ACC2 Acetyl-CoA carboxylase 2, Arabidopsis thaliana

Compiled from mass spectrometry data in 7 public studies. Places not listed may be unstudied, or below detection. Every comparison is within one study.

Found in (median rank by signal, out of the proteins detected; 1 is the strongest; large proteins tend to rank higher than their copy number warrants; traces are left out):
  cell suspension culture	#2000 of 4800 (1 study)
  cultured cells	#1700 of 3500 (1 study)
  whole plant	#6400 of 10000 (1 study)

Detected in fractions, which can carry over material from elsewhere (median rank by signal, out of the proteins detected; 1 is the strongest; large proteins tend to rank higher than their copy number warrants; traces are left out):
  cell suspension culture, soluble fraction	#1700 of 6000 (1 study)

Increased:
  phosphate vs phosphate-starved [Arabidopsis thaliana suspension cell cultures]: 2.7-fold (n=4)
  phosphate vs phosphite [Arabidopsis thaliana suspension cell cultures]: 1.8-fold (n=4)

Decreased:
  nitrogen starvation vs control with nitrogen [Arabidopsis thaliana Col-0 plants]: 1.9-fold (n=4)

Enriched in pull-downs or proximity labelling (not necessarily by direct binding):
  Turbo-FMT pull-down vs Turbo-YFP pull-down [streptavidin pull-downs of biotinylated proteins from Arabidopsis thaliana seedlings]: quantified only in Turbo-FMT (n=3)
  histone H2B-TurboID pull-down vs nuclear TurboID-YFP control [biotin-labelled streptavidin pull-downs from transgenic Arabidopsis thaliana seedlings expressing nuclear TurboID-YFP]: 2.6-fold (n=3)